## myo1c – Myosin Ic, paralog b in Danio rerio [A5PF48]

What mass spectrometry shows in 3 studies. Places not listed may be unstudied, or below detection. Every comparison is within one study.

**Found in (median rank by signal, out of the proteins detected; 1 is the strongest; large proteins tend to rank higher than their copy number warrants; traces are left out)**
- retina — #730 of 1300 (1 study)
- heart — #750 of 1200 (1 study)
- larval trunk — #1700 of 5700 (1 study)